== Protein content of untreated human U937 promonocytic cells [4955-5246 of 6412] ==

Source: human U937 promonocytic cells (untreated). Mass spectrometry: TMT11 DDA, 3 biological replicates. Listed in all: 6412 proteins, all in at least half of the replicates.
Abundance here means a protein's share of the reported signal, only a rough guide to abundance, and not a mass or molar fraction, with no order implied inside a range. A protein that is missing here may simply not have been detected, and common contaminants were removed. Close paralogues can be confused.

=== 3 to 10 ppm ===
- ABCC1
- ABHD3
- ABRAXAS1
- ADAT2
- AGXT2
- AHNAK2
- ALG6
- ANKRD52
- APTX
- ASRGL1
- ATG4C
- ATP11A
- ATP1B1
- ATP6AP1
- AZI2
- BAG3
- BCL2L1
- BST1
- BTN2A1
- C15orf40
- C8orf82
- CALCOCO1
- CAMK2A
- CARD19
- CARD8
- CCDC127
- CCDC174
- CD101
- CD180
- CD33
- CD4
- CD69
- CDK14
- CDK19
- CENPK
- CEP128
- CEP43
- CEPT1
- CFAP36
- CHD8
- CHKA
- CIAO3
- CKAP2L
- CNOT4
- COA1
- COMMD1
- COQ6
- COQ8B
- CRAT
- CROCC2
- CXXC1
- CYB5A
- D2HGDH
- DAG1
- DDX28
- DENND4B
- DHRS1
- DHX34
- DHX35
- DMAC2
- DROSHA
- DSN1
- DTX3L
- EEF1AKMT2
- EEF1AKMT4
- EHBP1L1
- EHHADH
- ELANE
- ERAL1
- ERGIC1
- FAM210A
- FBXO38
- FBXO6
- FBXW11
- FNDC3B
- FPGS
- FRA10AC1
- GALNS
- GDAP1
- GEMIN8
- GFI1
- GMPR
- GNA15
- GNG7
- GOLGA8M
- GOSR2
- GPR89B
- GSTZ1
- GTF2H5
- GTPBP10
- H2BC12
- HDAC8
- HDGFL3
- HIF1AN
- HK3
- HLCS
- HMCES
- HMCN1
- HYCC1
- IBA57
- IFIH1
- IFIT3
- IFT57
- IGFBP2
- IGFBP7
- IL17RA
- IL1RN
- INPP4B
- INTS6L
- IRAK3
- IRF2BPL
- KANK2
- KBTBD8
- KCNAB1
- KCTD10
- KCTD5
- KDM4B
- KDM6A
- KIAA2013
- KIF9
- KLF16
- KSR2
- LIX1L
- LMAN2L
- LMF2
- LPCAT3
- LRMDA
- LRRC20
- LRRC41
- LSM1
- MAN2C1
- MAP1LC3B
- MAP4K2
- MAPK8
- MED11
- MED21
- MGAT2
- MGAT5
- MGME1
- MINDY3
- MIS12
- MITD1
- MOB2
- MPRIP
- MRPL52
- MRPS11
- MRPS25
- MRTFA
- MT1G
- MTFR2
- MTMR1
- MTMR2
- MTO1
- MTUS1
- NCOA6
- NECTIN2
- NEK4
- NEK6
- NEPRO
- NEU1
- NIPSNAP3A
- NR2C2
- NR2C2AP
- NRM
- NSUN4
- NUDT8
- NUFIP1
- NUP42
- NXT1
- ODR4
- OXLD1
- PAN2
- PARG
- PARVB
- PBX2
- PBXIP1
- PDF
- PDZD8
- PEX16
- PHF2
- PIAS4
- PIK3R2
- PIP5K1C
- PLCB1
- PLP2
- POLG2
- POLR2K
- POT1
- PPOX
- PRAG1
- PREX1
- PRKX
- PRNP
- PRXL2B
- PTPMT1
- PTPRA
- PUDP
- RAB22A
- RAB7B
- RABIF
- RAD54L2
- RANGRF
- RAP2C
- RBIS
- RCAN1
- RCHY1
- RGS14
- RNF220
- RNF31
- RNF34
- RPP14
- RPP25
- RPP38
- RPS6KB2
- RREB1
- RTN1
- S1PR4
- SCAND3
- SEC61B
- SERGEF
- SETX
- SFXN2
- SGK3
- SH3BP2
- SIRT5
- SLC25A17
- SLC35A1
- SLC35F6
- SLX9
- SMIM20
- SOD2
- SOS1
- SP110
- SSBP4
- STARD7
- STK11IP
- STX19
- SYNGR2
- TAB2
- TAF8
- TAMM41
- TANK
- TAOK1
- TARBP2
- TBP
- TBPL1
- TDRD3
- TFPT
- TGFBR1
- TMEM192
- TMEM41A
- TMOD2
- TOMM6
- TPM1
- TRAF6
- TRANK1
- TRAPPC6B
- TRIM5
- TRIM69
- TRNAU1AP
- TSEN15
- TSEN2
- TSEN34
- TTC7A
- TUBAL3
- UBL7
- UBOX5
- UBQLN1
- UNC13B
- UNC93B1
- UPRT
- UQCC1
- UQCRFS1
- URGCP
- USP32
- WDR37
- XAGE1A
- XIRP1
- XPA
- YIPF6
- YOD1
- ZBTB33
- ZBTB7A
- ZC4H2
- ZCCHC17
- ZFAND3
- ZFYVE1
- ZGPAT
- ZHX1
- ZNF148
- ZNF281
- ZNF346